## UBR2, E3 ubiquitin-protein ligase UBR2 in Saccharomyces cerevisiae

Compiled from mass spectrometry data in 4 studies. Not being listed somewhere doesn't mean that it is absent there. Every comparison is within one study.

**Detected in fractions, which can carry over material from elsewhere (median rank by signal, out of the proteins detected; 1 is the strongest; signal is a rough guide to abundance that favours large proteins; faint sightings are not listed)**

* cultured cells, 6,000 g pellet [no. 530 of 4000 (1 study)]
* cultured cells, 78,000 g pellet [no. 480 of 2800 (1 study)]
* cultured cells, cytosol [no. 460 of 2600 (1 study)]
* cultured cells, 24,000 g pellet [no. 680 of 3400 (1 study)]
* cultured cells, 12,000 g pellet [no. 910 of 3600 (1 study)]

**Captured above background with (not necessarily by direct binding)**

* Utp18-GFP pull-down vs GFP alone, both with empty vector — GFP-Trap pull-downs from baker's yeast cells — quantified only in Utp18 ev (n=4)

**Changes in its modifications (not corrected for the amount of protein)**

* S1218 phosphorylation (Q07963): rim15 deletion vs wild type, both treated with rapamycin for 1 h — Saccharomyces cerevisiae cells grown in synthetic dextrose complete medium — 3.3× lower (n=3)
* S1222 phosphorylation (Q07963): rapamycin for 1 h vs untreated, in npr1 deletion cells — Saccharomyces cerevisiae cells grown in synthetic dextrose complete medium — 1.7× lower (n=3)
* S717 phosphorylation (Q07963): nitrogen starvation vs exponential growth, wild type — Saccharomyces cerevisiae wild-type cells grown in synthetic dextrose complete medium — 1.7× lower (n=6)
* T1213 phosphorylation (Q07963): rapamycin for 1 h vs untreated, in npr1 deletion cells — Saccharomyces cerevisiae cells grown in synthetic dextrose complete medium — 1.9× higher (n=3)